**Nucleolar and coiled-body phosphoprotein 1 (nolc1), Danio rerio**

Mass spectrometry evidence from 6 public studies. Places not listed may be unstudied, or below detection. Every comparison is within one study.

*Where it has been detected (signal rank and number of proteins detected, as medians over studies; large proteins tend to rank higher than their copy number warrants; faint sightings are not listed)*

- PAC2 cells  rank 440 of 6400 (1 study)
- liver  rank 510 of 5200 (1 study)
- larval trunk  rank 1800 of 5700 (1 study)
- larva  rank 900 of 1300 (1 study)
- ventricle  rank 2800 of 5000 (1 study)
- embryo  rank 2400 of 3800 (1 study)
- atrium  rank 3200 of 5300 (1 study)

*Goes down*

- zebrafish PAC2 embryonic cell line cultured cells; day 14 (stationary phase) vs day 8 (exponential phase): 1.6-fold (n=4)
- zebrafish PAC2 embryonic cell line cultured cells; day 28 (late stationary phase) vs day 4 (early exponential phase): 2-fold (n=3)
- zebrafish PAC2 embryonic cell line cultured cells; day 18 (early stationary phase) vs day 7 (mid-exponential phase): 1.9-fold (n=3)